# Glycine max LOC100807800 (Ubiquinone biosynthesis monooxygenase COQ6, mitochondrial)

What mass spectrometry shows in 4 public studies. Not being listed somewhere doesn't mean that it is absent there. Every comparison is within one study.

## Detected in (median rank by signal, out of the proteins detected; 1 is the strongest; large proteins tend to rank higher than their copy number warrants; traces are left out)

  alternative protein food [no. 2200 of 4300 (1 study)]
  seed [no. 2400 of 3500 (1 study)]
  root [no. 3300 of 5500 (1 study)]
  leaf [no. 4900 of 7200 (1 study)]